**Sus scrofa 5-oxoprolinase, ATP-hydrolysing (OPLAH)**

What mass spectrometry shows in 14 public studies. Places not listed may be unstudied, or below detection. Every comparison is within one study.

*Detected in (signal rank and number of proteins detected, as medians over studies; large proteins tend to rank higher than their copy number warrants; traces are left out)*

  pancreatic ductal organoids  no. 1600 of 8300 (1 study)
  kidney  no. 1000 of 3300 (1 study)
  pancreas  no. 1600 of 6500 (2 studies, 1100 to 2100)
  right ventricle  no. 1500 of 5000 (1 study)
  pituitary gland  no. 1700 of 6400 (1 study)
  left ventricle  no. 1500 of 5000 (1 study)
  liver  no. 1900 of 5600 (1 study)
  skeletal muscle  no. 1500 of 3000 (1 study)
  left atrium  no. 2100 of 5200 (1 study)
  right atrium  no. 2100 of 5200 (1 study)
  endometrium  no. 2300 of 5100 (1 study)
  heart left ventricle  no. 2000 of 3500 (1 study)
  longissimus dorsi muscle  no. 2500 of 5100 (1 study)
  anterior pituitary cells  no. 2800 of 6400 (1 study)
  caudate nucleus  no. 2900 of 5100 (1 study)
  cerebral cortex  no. 3200 of 4600 (1 study)
  lung  no. 4000 of 6100 (1 study)

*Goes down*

  longissimus dorsi muscle of large-body Lijiang pigs | 6 months vs 0 months old, large-body Lijiang pigs | 1.5× (n=3)
  skeletal muscle (tibialis cranialis) of 3.5-month-old pigs | Duchenne muscular dystrophy model (DMD exon 52 deletion) vs wild type | 2.8× (n=3)